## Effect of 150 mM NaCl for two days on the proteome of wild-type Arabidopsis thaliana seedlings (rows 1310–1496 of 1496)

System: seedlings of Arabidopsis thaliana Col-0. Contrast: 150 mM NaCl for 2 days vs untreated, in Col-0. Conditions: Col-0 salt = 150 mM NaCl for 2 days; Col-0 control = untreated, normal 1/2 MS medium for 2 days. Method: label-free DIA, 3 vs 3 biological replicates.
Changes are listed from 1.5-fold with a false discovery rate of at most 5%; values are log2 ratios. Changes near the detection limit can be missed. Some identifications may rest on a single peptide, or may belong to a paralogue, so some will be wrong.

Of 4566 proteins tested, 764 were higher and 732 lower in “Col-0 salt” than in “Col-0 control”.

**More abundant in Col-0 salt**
{"gene": "CTIMC", "protein_name": "Triosephosphate isomerase, cytosolic", "log2_ratio": "+0.7", "same_direction_in": "3/3"}
{"gene": "SQD2", "protein_name": "Sulfoquinovosyl transferase SQD2", "log2_ratio": "+0.7", "same_direction_in": "3/3"}
{"gene": "At1g60710", "protein_name": "Probable aldo-keto reductase 4", "log2_ratio": "+0.7", "same_direction_in": "3/3"}
{"gene": "EDA2", "protein_name": "Probable serine protease EDA2", "log2_ratio": "+0.7", "same_direction_in": "3/3"}
{"gene": "PSL5", "protein_name": "Probable glucan 1,3-alpha-glucosidase", "log2_ratio": "+0.7", "same_direction_in": "3/3"}
{"gene": "PAD1", "protein_name": "Proteasome subunit alpha type-7-A", "log2_ratio": "+0.7", "same_direction_in": "3/3"}
{"gene": "GLY3", "protein_name": "Persulfide dioxygenase ETHE1 homolog, mitochondrial", "log2_ratio": "+0.7", "same_direction_in": "3/3"}
{"gene": "SOT16", "protein_name": "Cytosolic sulfotransferase 16", "log2_ratio": "+0.7", "same_direction_in": "3/3"}
{"gene": "ALDH12A1", "protein_name": "Delta-1-pyrroline-5-carboxylate dehydrogenase 12A1, mitochondrial", "log2_ratio": "+0.7", "same_direction_in": "3/3"}
{"gene": "SUS4", "protein_name": "Sucrose synthase 4", "log2_ratio": "+0.7", "same_direction_in": "3/3"}
{"gene": "UBC36", "protein_name": "Ubiquitin-conjugating enzyme E2 36", "log2_ratio": "+0.7", "same_direction_in": "3/3"}
{"gene": "At2g16940", "protein_name": "At2g16940", "log2_ratio": "+0.7", "same_direction_in": "3/3"}
{"gene": "FUC95A", "protein_name": "Alpha-L-fucosidase 2", "log2_ratio": "+0.7", "same_direction_in": "3/3"}
{"gene": "EXPA13", "protein_name": "Expansin-A13", "log2_ratio": "+0.7", "same_direction_in": "3/3"}
{"gene": "ATTI4", "protein_name": "Defensin-like protein 196", "log2_ratio": "+0.7", "same_direction_in": "3/3"}
{"gene": "At1g78820", "protein_name": "EP1-like glycoprotein 1", "log2_ratio": "+0.7", "same_direction_in": "3/3"}
{"gene": "GSTU27", "protein_name": "Glutathione S-transferase U27", "log2_ratio": "+0.7", "same_direction_in": "3/3"}
{"gene": "At1g07040", "protein_name": "2-oxoadipate dioxygenase/decarboxylase, chloroplastic", "log2_ratio": "+0.7", "same_direction_in": "3/3"}
{"gene": "NSP4", "protein_name": "Thiohydroximate-O-sulfate sulfur/sulfate-lyase (nitrile-forming) NSP4", "log2_ratio": "+0.7", "same_direction_in": "3/3"}
{"gene": "CYP71B6", "protein_name": "Cytochrome P450 71B6", "log2_ratio": "+0.7", "same_direction_in": "3/3"}
{"gene": "OST3B", "protein_name": "Probable dolichyl-diphosphooligosaccharide--protein glycosyltransferase subunit 3B", "log2_ratio": "+0.7", "same_direction_in": "3/3"}
{"gene": "ADF3", "protein_name": "Actin-depolymerizing factor 3", "log2_ratio": "+0.7", "same_direction_in": "3/3"}
{"gene": "LAP3", "protein_name": "Leucine aminopeptidase 3, chloroplastic", "log2_ratio": "+0.7", "same_direction_in": "3/3"}
{"gene": "At2g47710", "protein_name": "Adenine nucleotide alpha hydrolases-like superfamily protein", "log2_ratio": "+0.7", "same_direction_in": "3/3"}
{"gene": "CSY4", "protein_name": "Citrate synthase 4, mitochondrial", "log2_ratio": "+0.7", "same_direction_in": "3/3"}
{"gene": "RRP5", "protein_name": "rRNA biogenesis protein RRP5", "log2_ratio": "+0.7", "same_direction_in": "3/3"}
{"gene": "LACS4", "protein_name": "Long chain acyl-CoA synthetase 4", "log2_ratio": "+0.7", "same_direction_in": "3/3"}
{"gene": "At3g27570", "protein_name": "AT3g27570/MMJ24_12", "log2_ratio": "+0.7", "same_direction_in": "3/3"}
{"gene": "ESM1", "protein_name": "GDSL esterase/lipase ESM1", "log2_ratio": "+0.7", "same_direction_in": "3/3"}
{"gene": "LARP1C", "protein_name": "La-related protein 1C", "log2_ratio": "+0.7", "same_direction_in": "3/3"}
{"gene": "TSN1", "protein_name": "Ribonuclease TUDOR 1", "log2_ratio": "+0.7", "same_direction_in": "3/3"}
{"gene": "AT3G05090.1", "protein_name": "", "log2_ratio": "+0.7", "same_direction_in": "3/3"}
{"gene": "PDIL2-3", "protein_name": "Protein disulfide-isomerase 2-3", "log2_ratio": "+0.7", "same_direction_in": "3/3"}
{"gene": "TRX3", "protein_name": "Thioredoxin H3", "log2_ratio": "+0.6", "same_direction_in": "3/3"}
{"gene": "IGMT5", "protein_name": "Indole glucosinolate O-methyltransferase 5", "log2_ratio": "+0.6", "same_direction_in": "3/3"}
{"gene": "PSAT1", "protein_name": "Phosphoserine aminotransferase 1, chloroplastic", "log2_ratio": "+0.6", "same_direction_in": "3/3"}
{"gene": "At1g01630", "protein_name": "Putative polyphosphoinositide binding protein", "log2_ratio": "+0.6", "same_direction_in": "3/3"}
{"gene": "UXS2", "protein_name": "UDP-glucuronic acid decarboxylase 2", "log2_ratio": "+0.6", "same_direction_in": "3/3"}
{"gene": "BSL1", "protein_name": "Serine/threonine-protein phosphatase BSL1", "log2_ratio": "+0.6", "same_direction_in": "3/3"}
{"gene": "At3g19010", "protein_name": "Fe2OG dioxygenase domain-containing protein", "log2_ratio": "+0.6", "same_direction_in": "3/3"}
{"gene": "HXK1", "protein_name": "Hexokinase-1", "log2_ratio": "+0.6", "same_direction_in": "3/3"}
{"gene": "At1g02335", "protein_name": "Germin-like protein subfamily 2 member 2", "log2_ratio": "+0.6", "same_direction_in": "3/3"}
{"gene": "PPDK", "protein_name": "Pyruvate, phosphate dikinase 1, chloroplastic", "log2_ratio": "+0.6", "same_direction_in": "3/3"}
{"gene": "RFS5", "protein_name": "Probable galactinol--sucrose galactosyltransferase 5", "log2_ratio": "+0.6", "same_direction_in": "3/3"}
{"gene": "At2g21870", "protein_name": "Probable ATP synthase 24 kDa subunit, mitochondrial", "log2_ratio": "+0.6", "same_direction_in": "3/3"}
{"gene": "PGIP1", "protein_name": "Polygalacturonase inhibitor 1", "log2_ratio": "+0.6", "same_direction_in": "3/3"}
{"gene": "At1g63310", "protein_name": "Uncharacterized protein At1g63310", "log2_ratio": "+0.6", "same_direction_in": "3/3"}
{"gene": "AT5G14030.1", "protein_name": "", "log2_ratio": "+0.6", "same_direction_in": "3/3"}
{"gene": "At3g02320", "protein_name": "tRNA (guanine(26)-N(2))-dimethyltransferase 2", "log2_ratio": "+0.6", "same_direction_in": "3/3"}
{"gene": "GLU2", "protein_name": "Ferredoxin-dependent glutamate synthase 2, chloroplastic", "log2_ratio": "+0.6", "same_direction_in": "3/3"}
{"gene": "At3g52990", "protein_name": "Pyruvate kinase", "log2_ratio": "+0.6", "same_direction_in": "3/3"}
{"gene": "SAHH1", "protein_name": "Adenosylhomocysteinase 1", "log2_ratio": "+0.6", "same_direction_in": "3/3"}
{"gene": "VPS26A", "protein_name": "Vacuolar protein sorting-associated protein 26A", "log2_ratio": "+0.6", "same_direction_in": "3/3"}
{"gene": "AMPD", "protein_name": "AMP deaminase", "log2_ratio": "+0.6", "same_direction_in": "3/3"}
{"gene": "MVD1", "protein_name": "Diphosphomevalonate decarboxylase MVD1, peroxisomal", "log2_ratio": "+0.6", "same_direction_in": "3/3"}
{"gene": "COQ5", "protein_name": "2-methoxy-6-polyprenyl-1,4-benzoquinol methylase, mitochondrial", "log2_ratio": "+0.6", "same_direction_in": "3/3"}
{"gene": "MSSP2", "protein_name": "Monosaccharide-sensing protein 2", "log2_ratio": "+0.6", "same_direction_in": "3/3"}
{"gene": "CYCLASE2", "protein_name": "Cyclase-like protein 2", "log2_ratio": "+0.6", "same_direction_in": "3/3"}
{"gene": "At3g44330", "protein_name": "Nicalin", "log2_ratio": "+0.6", "same_direction_in": "3/3"}
{"gene": "GLN1-1", "protein_name": "Glutamine synthetase cytosolic isozyme 1-1", "log2_ratio": "+0.6", "same_direction_in": "3/3"}
{"gene": "At1g22410", "protein_name": "Phospho-2-dehydro-3-deoxyheptonate aldolase", "log2_ratio": "+0.6", "same_direction_in": "3/3"}
{"gene": "NRS/ER", "protein_name": "Bifunctional dTDP-4-dehydrorhamnose 3,5-epimerase/dTDP-4-dehydrorhamnose reductase", "log2_ratio": "+0.6", "same_direction_in": "3/3"}
{"gene": "At5g48960", "protein_name": "HAD-superfamily hydrolase, subfamily IG, 5'-nucleotidase", "log2_ratio": "+0.6", "same_direction_in": "3/3"}
{"gene": "ABCF4", "protein_name": "ABC transporter F family member 4", "log2_ratio": "+0.6", "same_direction_in": "3/3"}
{"gene": "SCPL49", "protein_name": "Serine carboxypeptidase-like 49", "log2_ratio": "+0.6", "same_direction_in": "3/3"}
{"gene": "At1g52360", "protein_name": "Coatomer subunit beta'-2", "log2_ratio": "+0.6", "same_direction_in": "3/3"}
{"gene": "CYN", "protein_name": "Cyanate hydratase", "log2_ratio": "+0.6", "same_direction_in": "3/3"}
{"gene": "ASP1", "protein_name": "Aspartate aminotransferase, mitochondrial", "log2_ratio": "+0.6", "same_direction_in": "3/3"}
{"gene": "At5g55070", "protein_name": "Dihydrolipoyllysine-residue succinyltransferase component of 2-oxoglutarate dehydrogenase complex 1, mitochondrial", "log2_ratio": "+0.6", "same_direction_in": "3/3"}
{"gene": "At3g23300", "protein_name": "Probable methyltransferase PMT1", "log2_ratio": "+0.6", "same_direction_in": "3/3"}
{"gene": "PER15", "protein_name": "Peroxidase 15", "log2_ratio": "+0.6", "same_direction_in": "3/3"}
{"gene": "At4g30600", "protein_name": "AT4g30600/F17I23_60", "log2_ratio": "+0.6", "same_direction_in": "3/3"}
{"gene": "ASNAP2", "protein_name": "Alpha-soluble NSF attachment protein 2", "log2_ratio": "+0.6", "same_direction_in": "3/3"}
{"gene": "AT5G08570.1", "protein_name": "", "log2_ratio": "+0.6", "same_direction_in": "3/3"}
{"gene": "STR1", "protein_name": "Thiosulfate/3-mercaptopyruvate sulfurtransferase 1, mitochondrial", "log2_ratio": "+0.6", "same_direction_in": "3/3"}
{"gene": "CARB", "protein_name": "Carbamoyl phosphate synthase arginine-specific large chain, chloroplastic", "log2_ratio": "+0.6", "same_direction_in": "3/3"}

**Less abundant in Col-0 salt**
{"symbol": "GDH3", "description": "Glycine cleavage system H protein 3, mitochondrial", "log2_ratio": -0.7, "same_direction_in": "3/3"}
{"symbol": "BAS1", "description": "2-Cys peroxiredoxin BAS1, chloroplastic", "log2_ratio": -0.7, "same_direction_in": "3/3"}
{"symbol": "PHB4", "description": "Prohibitin-4, mitochondrial", "log2_ratio": -0.7, "same_direction_in": "3/3"}
{"symbol": "At4g29270", "description": "Acid phosphatase", "log2_ratio": -0.7, "same_direction_in": "3/3"}
{"symbol": "DAPF", "description": "Diaminopimelate epimerase, chloroplastic", "log2_ratio": -0.7, "same_direction_in": "3/3"}
{"symbol": "CAC3", "description": "Acetyl-coenzyme A carboxylase carboxyl transferase subunit alpha, chloroplastic", "log2_ratio": -0.7, "same_direction_in": "3/3"}
{"symbol": "EMB2247", "description": "Valine--tRNA ligase, chloroplastic/mitochondrial 2", "log2_ratio": -0.7, "same_direction_in": "3/3"}
{"symbol": "CAD7", "description": "Cinnamyl alcohol dehydrogenase 7", "log2_ratio": -0.7, "same_direction_in": "3/3"}
{"symbol": "DIT1", "description": "Dicarboxylate transporter 1, chloroplastic", "log2_ratio": -0.7, "same_direction_in": "3/3"}
{"symbol": "At5g23400", "description": "(thale cress) hypothetical protein", "log2_ratio": -0.7, "same_direction_in": "3/3"}
{"symbol": "S-ACP-DES1", "description": "Stearoyl-[acyl-carrier-protein] 9-desaturase 1, chloroplastic", "log2_ratio": -0.7, "same_direction_in": "3/3"}
{"symbol": "ASE2", "description": "Amidophosphoribosyltransferase 2, chloroplastic", "log2_ratio": -0.7, "same_direction_in": "3/3"}
{"symbol": "DEGP8", "description": "Protease Do-like 8, chloroplastic", "log2_ratio": -0.7, "same_direction_in": "3/3"}
{"symbol": "At4g39970", "description": "Haloacid dehalogenase-like hydrolase domain-containing protein At4g39970", "log2_ratio": -0.7, "same_direction_in": "3/3"}
{"symbol": "CLPR3", "description": "ATP-dependent Clp protease proteolytic subunit-related protein 3, chloroplastic", "log2_ratio": -0.7, "same_direction_in": "3/3"}
{"symbol": "FMOGS-OX3", "description": "Flavin-containing monooxygenase FMO GS-OX3", "log2_ratio": -0.7, "same_direction_in": "3/3"}
{"symbol": "At1g73110", "description": "Ribulose bisphosphate carboxylase/oxygenase activase, chloroplastic", "log2_ratio": -0.7, "same_direction_in": "3/3"}
{"symbol": "At5g45170", "description": "Haloacid dehalogenase-like hydrolase (HAD) superfamily protein", "log2_ratio": -0.7, "same_direction_in": "3/3"}
{"symbol": "At5g66720", "description": "Probable protein phosphatase 2C 80", "log2_ratio": -0.7, "same_direction_in": "3/3"}
{"symbol": "BCA4", "description": "Beta carbonic anhydrase 4", "log2_ratio": -0.7, "same_direction_in": "3/3"}
{"symbol": "G6PD1", "description": "Glucose-6-phosphate 1-dehydrogenase 1, chloroplastic", "log2_ratio": -0.7, "same_direction_in": "3/3"}
{"symbol": "TL17", "description": "Thylakoid lumenal 17.4 kDa protein, chloroplastic", "log2_ratio": -0.7, "same_direction_in": "3/3"}
{"symbol": "AT5G36700.1", "description": "", "log2_ratio": -0.7, "same_direction_in": "3/3"}
{"symbol": "UGT71C5", "description": "UDP-glycosyltransferase 71C5", "log2_ratio": -0.7, "same_direction_in": "3/3"}
{"symbol": "CLASP", "description": "CLIP-associated protein", "log2_ratio": -0.7, "same_direction_in": "3/3"}
{"symbol": "RH3", "description": "DEAD-box ATP-dependent RNA helicase 3, chloroplastic", "log2_ratio": -0.7, "same_direction_in": "3/3"}
{"symbol": "HSP70-6", "description": "Heat shock 70 kDa protein 6, chloroplastic", "log2_ratio": -0.7, "same_direction_in": "3/3"}
{"symbol": "ACR11", "description": "ACT domain-containing protein ACR11", "log2_ratio": -0.7, "same_direction_in": "3/3"}
{"symbol": "AOR", "description": "NADPH-dependent alkenal/one oxidoreductase, chloroplastic", "log2_ratio": -0.7, "same_direction_in": "3/3"}
{"symbol": "TOC33", "description": "Translocase of chloroplast 33, chloroplastic", "log2_ratio": -0.7, "same_direction_in": "3/3"}
{"symbol": "MES2", "description": "Methylesterase 2", "log2_ratio": -0.7, "same_direction_in": "3/3"}
{"symbol": "SS1", "description": "Starch synthase 1, chloroplastic/amyloplastic", "log2_ratio": -0.7, "same_direction_in": "3/3"}
{"symbol": "PER70", "description": "Peroxidase 70", "log2_ratio": -0.7, "same_direction_in": "3/3"}
{"symbol": "SYT1", "description": "Synaptotagmin-1", "log2_ratio": -0.7, "same_direction_in": "3/3"}
{"symbol": "At4g24930", "description": "Thylakoid lumenal 17.9 kDa protein, chloroplastic", "log2_ratio": -0.7, "same_direction_in": "3/3"}
{"symbol": "TUFA", "description": "Elongation factor Tu, chloroplastic", "log2_ratio": -0.7, "same_direction_in": "3/3"}
{"symbol": "TPS9", "description": "Probable alpha,alpha-trehalose-phosphate synthase [UDP-forming] 9", "log2_ratio": -0.7, "same_direction_in": "3/3"}
{"symbol": "EMB86", "description": "Alanine--tRNA ligase, chloroplastic/mitochondrial", "log2_ratio": -0.7, "same_direction_in": "3/3"}
{"symbol": "At5g66470", "description": "GTPase ERA-like, chloroplastic", "log2_ratio": -0.7, "same_direction_in": "3/3"}
{"symbol": "LHCB2.2", "description": "Chlorophyll a-b binding protein 2.2, chloroplastic", "log2_ratio": -0.7, "same_direction_in": "3/3"}
{"symbol": "CURT1A", "description": "Protein CURVATURE THYLAKOID 1A, chloroplastic", "log2_ratio": -0.7, "same_direction_in": "3/3"}
{"symbol": "At5g59250", "description": "D-xylose-proton symporter-like 3, chloroplastic", "log2_ratio": -0.7, "same_direction_in": "3/3"}
{"symbol": "CPN20", "description": "20 kDa chaperonin, chloroplastic", "log2_ratio": -0.7, "same_direction_in": "3/3"}
{"symbol": "TOC75-3", "description": "Protein TOC75-3, chloroplastic", "log2_ratio": -0.7, "same_direction_in": "3/3"}
{"symbol": "SKL1", "description": "Probable inactive shikimate kinase like 1, chloroplastic", "log2_ratio": -0.7, "same_direction_in": "3/3"}
{"symbol": "RPL22C", "description": "Large ribosomal subunit protein eL22y", "log2_ratio": -0.7, "same_direction_in": "3/3"}
{"symbol": "CKA4", "description": "Casein kinase II subunit alpha-4, chloroplastic", "log2_ratio": -0.7, "same_direction_in": "3/3"}
{"symbol": "PGDH3", "description": "D-3-phosphoglycerate dehydrogenase 3, chloroplastic", "log2_ratio": -0.7, "same_direction_in": "3/3"}
{"symbol": "At5g22580", "description": "Stress-response A/B barrel domain-containing protein At5g22580", "log2_ratio": -0.7, "same_direction_in": "3/3"}
{"symbol": "FKFBP", "description": "6-phosphofructo-2-kinase/fructose-2,6-bisphosphatase", "log2_ratio": -0.7, "same_direction_in": "3/3"}
{"symbol": "REC3", "description": "Protein REDUCED CHLOROPLAST COVERAGE 3", "log2_ratio": -0.7, "same_direction_in": "3/3"}
{"symbol": "SS3", "description": "Starch synthase 3, chloroplastic/amyloplastic", "log2_ratio": -0.7, "same_direction_in": "3/3"}
{"symbol": "At4g01883", "description": "Coenzyme Q-binding protein COQ10 START domain-containing protein", "log2_ratio": -0.7, "same_direction_in": "3/3"}
{"symbol": "CYTB5-C", "description": "Cytochrome B5 isoform C", "log2_ratio": -0.7, "same_direction_in": "3/3"}
{"symbol": "NAP1;2", "description": "Nucleosome assembly protein 1;2", "log2_ratio": -0.7, "same_direction_in": "3/3"}
{"symbol": "ARP1", "description": "Large ribosomal subunit protein uL3z", "log2_ratio": -0.7, "same_direction_in": "3/3"}
{"symbol": "FTSH8", "description": "ATP-dependent zinc metalloprotease FTSH 8, chloroplastic", "log2_ratio": -0.7, "same_direction_in": "3/3"}
{"symbol": "AT1G03220.1", "description": "", "log2_ratio": -0.7, "same_direction_in": "3/3"}
{"symbol": "CAC2", "description": "Biotin carboxylase, chloroplastic", "log2_ratio": -0.7, "same_direction_in": "3/3"}
{"symbol": "PRP31", "description": "U4/U6 small nuclear ribonucleoprotein Prp31 homolog", "log2_ratio": -0.7, "same_direction_in": "3/3"}
{"symbol": "CPEFG", "description": "Elongation factor G, chloroplastic", "log2_ratio": -0.7, "same_direction_in": "3/3"}
{"symbol": "TIF3E1", "description": "Eukaryotic translation initiation factor 3 subunit E", "log2_ratio": -0.7, "same_direction_in": "3/3"}
{"symbol": "GLU1", "description": "Ferredoxin-dependent glutamate synthase 1, chloroplastic/mitochondrial", "log2_ratio": -0.7, "same_direction_in": "3/3"}
{"symbol": "CLPR1", "description": "ATP-dependent Clp protease proteolytic subunit-related protein 1, chloroplastic", "log2_ratio": -0.7, "same_direction_in": "3/3"}
{"symbol": "ATPC1", "description": "ATP synthase gamma chain 1, chloroplastic", "log2_ratio": -0.7, "same_direction_in": "3/3"}
{"symbol": "CPFTSY", "description": "Cell division protein FtsY homolog, chloroplastic", "log2_ratio": -0.7, "same_direction_in": "3/3"}
{"symbol": "HIPP25", "description": "Heavy metal-associated isoprenylated plant protein 25", "log2_ratio": -0.7, "same_direction_in": "3/3"}
{"symbol": "TL29", "description": "Thylakoid lumenal 29 kDa protein, chloroplastic", "log2_ratio": -0.7, "same_direction_in": "3/3"}
{"symbol": "At1g54780", "description": "UPF0603 protein At1g54780, chloroplastic", "log2_ratio": -0.7, "same_direction_in": "3/3"}
{"symbol": "At4g28400", "description": "Probable protein phosphatase 2C 58", "log2_ratio": -0.7, "same_direction_in": "3/3"}
{"symbol": "At5g06060", "description": "Tropinone reductase homolog At5g06060", "log2_ratio": -0.7, "same_direction_in": "3/3"}
{"symbol": "PPL1", "description": "PsbP-like protein 1, chloroplastic", "log2_ratio": -0.7, "same_direction_in": "3/3"}
{"symbol": "HISN1A", "description": "ATP phosphoribosyltransferase 1, chloroplastic", "log2_ratio": -0.6, "same_direction_in": "3/3"}
{"symbol": "At3g07670", "description": "Rubisco methyltransferase family protein", "log2_ratio": -0.6, "same_direction_in": "3/3"}
{"symbol": "GLO1", "description": "Glycolate oxidase 1", "log2_ratio": -0.6, "same_direction_in": "3/3"}
{"symbol": "At1g56190", "description": "Phosphoglycerate kinase 2, chloroplastic", "log2_ratio": -0.6, "same_direction_in": "3/3"}
{"symbol": "RPL17A", "description": "Large ribosomal subunit protein uL22z", "log2_ratio": -0.6, "same_direction_in": "3/3"}
{"symbol": "RCE1", "description": "NEDD8-conjugating enzyme Ubc12", "log2_ratio": -0.6, "same_direction_in": "3/3"}
{"symbol": "ERD15", "description": "Protein EARLY RESPONSIVE TO DEHYDRATION 15", "log2_ratio": -0.6, "same_direction_in": "3/3"}
{"symbol": "ABC1K8", "description": "Protein ACTIVITY OF BC1 COMPLEX KINASE 8, chloroplastic", "log2_ratio": -0.6, "same_direction_in": "3/3"}
{"symbol": "RH22", "description": "DEAD-box ATP-dependent RNA helicase 22", "log2_ratio": -0.6, "same_direction_in": "3/3"}
{"symbol": "CLB", "description": "Calcium-dependent lipid-binding protein", "log2_ratio": -0.6, "same_direction_in": "3/3"}
{"symbol": "At1g53760", "description": "(thale cress) hypothetical protein", "log2_ratio": -0.6, "same_direction_in": "3/3"}
{"symbol": "HCF136", "description": "Photosystem II stability/assembly factor HCF136, chloroplastic", "log2_ratio": -0.6, "same_direction_in": "3/3"}
{"symbol": "MET1", "description": "Protein MET1, chloroplastic", "log2_ratio": -0.6, "same_direction_in": "3/3"}
{"symbol": "RPL6A", "description": "Large ribosomal subunit protein eL6z", "log2_ratio": -0.6, "same_direction_in": "3/3"}
{"symbol": "LEC", "description": "Lectin-like protein LEC", "log2_ratio": -0.6, "same_direction_in": "3/3"}
{"symbol": "CHLH", "description": "Magnesium-chelatase subunit ChlH, chloroplastic", "log2_ratio": -0.6, "same_direction_in": "3/3"}
{"symbol": "UCR1-1", "description": "Cytochrome b-c1 complex subunit Rieske-1, mitochondrial", "log2_ratio": -0.6, "same_direction_in": "3/3"}
{"symbol": "RPL23A", "description": "Large ribosomal subunit protein uL14x/uL14z/uL14y", "log2_ratio": -0.6, "same_direction_in": "3/3"}
{"symbol": "SHM1", "description": "Serine hydroxymethyltransferase 1, mitochondrial", "log2_ratio": -0.6, "same_direction_in": "3/3"}
{"symbol": "At2g30695", "description": "peptidylprolyl isomerase", "log2_ratio": -0.6, "same_direction_in": "3/3"}
{"symbol": "At5g64460", "description": "Phosphoglycerate mutase-like protein 1", "log2_ratio": -0.6, "same_direction_in": "3/3"}
{"symbol": "NCL", "description": "Sodium/calcium exchanger NCL", "log2_ratio": -0.6, "same_direction_in": "3/3"}
{"symbol": "RPS20A", "description": "Small ribosomal subunit protein uS10z/uS10x", "log2_ratio": -0.6, "same_direction_in": "3/3"}
{"symbol": "At4g35785", "description": "RNA-binding (RRM/RBD/RNP motifs) family protein", "log2_ratio": -0.6, "same_direction_in": "3/3"}
{"symbol": "FTSH9", "description": "ATP-dependent zinc metalloprotease FTSH 9, chloroplastic", "log2_ratio": -0.6, "same_direction_in": "3/3"}
{"symbol": "PIP2-2", "description": "Aquaporin PIP2-2", "log2_ratio": -0.6, "same_direction_in": "3/3"}
{"symbol": "At2g27680", "description": "At2g27680/F15K20.22", "log2_ratio": -0.6, "same_direction_in": "3/3"}
{"symbol": "At4g28706", "description": "PfkB-like carbohydrate kinase family protein", "log2_ratio": -0.6, "same_direction_in": "3/3"}
{"symbol": "AT3G61820.1", "description": "", "log2_ratio": -0.6, "same_direction_in": "3/3"}
{"symbol": "CAT3", "description": "Catalase-3", "log2_ratio": -0.6, "same_direction_in": "3/3"}
{"symbol": "APP2", "description": "Aminopeptidase P2", "log2_ratio": -0.6, "same_direction_in": "3/3"}
{"symbol": "PSBO2", "description": "Oxygen-evolving enhancer protein 1-2, chloroplastic", "log2_ratio": -0.6, "same_direction_in": "3/3"}
{"symbol": "PAP4", "description": "Probable plastid-lipid-associated protein 4, chloroplastic", "log2_ratio": -0.6, "same_direction_in": "3/3"}
{"symbol": "AT4G38350.1", "description": "", "log2_ratio": -0.6, "same_direction_in": "3/3"}
{"symbol": "At4g13200", "description": "Uncharacterized protein At4g13200, chloroplastic", "log2_ratio": -0.6, "same_direction_in": "3/3"}
{"symbol": "CML13", "description": "Probable calcium-binding protein CML13", "log2_ratio": -0.6, "same_direction_in": "3/3"}
{"symbol": "At1g60990", "description": "Putative transferase At1g60990, chloroplastic", "log2_ratio": -0.6, "same_direction_in": "3/3"}
{"symbol": "MSRB1", "description": "Peptide methionine sulfoxide reductase B1, chloroplastic", "log2_ratio": -0.6, "same_direction_in": "3/3"}
{"symbol": "AT3G04260.1", "description": "", "log2_ratio": -0.6, "same_direction_in": "3/3"}